## Caenorhabditis elegans Exocyst complex component 3 (sec-6)

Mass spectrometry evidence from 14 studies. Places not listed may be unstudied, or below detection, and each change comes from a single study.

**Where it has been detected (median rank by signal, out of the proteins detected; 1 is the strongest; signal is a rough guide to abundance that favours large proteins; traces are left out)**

• young adult | rank 1700 of 5200 (2 studies, 1600 to 1900)
• whole animal | rank 2600 of 5000 (3 studies, 2500 to 3000)
• whole body | rank 3400 of 5300 (2 studies, 3200 to 3500)
• whole organism | rank 3300 of 4900 (2 studies, 3100 to 3500)
• L4 larva | rank 3700 of 6000 (1 study)

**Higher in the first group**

• ufd-3 mutant vs wild type — whole Caenorhabditis elegans worms — 1.7x (n=3)
• day 5 vs day 1 of adulthood, wild type — whole adult C. elegans worms — 1.7x (n=4)

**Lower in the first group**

• added Sip1 vs no added chaperone — insoluble fraction of lysate from non-synchronized hsp-17 deletion Caenorhabditis elegans heated at 37 °C — 1.6x (n=4)

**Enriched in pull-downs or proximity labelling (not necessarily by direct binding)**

• MSTR-1::TurboID pull-down vs wild-type N2 (no TurboID) — streptavidin pull-downs from L4-stage Caenorhabditis elegans worms grown on OP50 with biotin at 25 C — quantified only in MSTR-1 TurboID (n=3)
• DAF-16::TurboID pull-down vs control line pull-down, wild-type background — streptavidin pull-downs of biotinylated proteins from whole Caenorhabditis elegans animals — quantified only in DAF-16 wild type (n=3)
• DAF-16::TurboID pull-down in daf-2(e1370) vs control line pull-down — streptavidin pull-downs of biotinylated proteins from whole Caenorhabditis elegans animals — quantified only in DAF-16 daf-2 (n=3)
• UNC-45-miniTurbo proximity labelling vs UNC-45-FLAG negative control — streptavidin pull-downs from young adult Caenorhabditis elegans with transgenes expressed in body wall muscle — quantified only in UNC-45 miniTurbo (n=5)